TTR, Transthyretin in Felis catus [M3WEV9]

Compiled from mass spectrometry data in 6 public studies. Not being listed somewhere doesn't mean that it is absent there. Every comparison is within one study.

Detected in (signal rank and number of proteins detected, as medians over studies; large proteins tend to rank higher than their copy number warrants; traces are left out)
  connective tissue: rank 29 of 1800 (1 study)
  blood serum: rank 110 of 1600 (1 study)
  adipose tissue: rank 100 of 350 (1 study)
  urine: rank 100 of 200 (1 study)
  skeletal muscle: rank 590 of 2100 (1 study)
  oocytes: rank 860 of 3200 (1 study)
  brain: rank 750 of 1300 (1 study)
  renal medulla: rank 1100 of 2400 (1 study)
  renal cortex: rank 1400 of 2600 (1 study)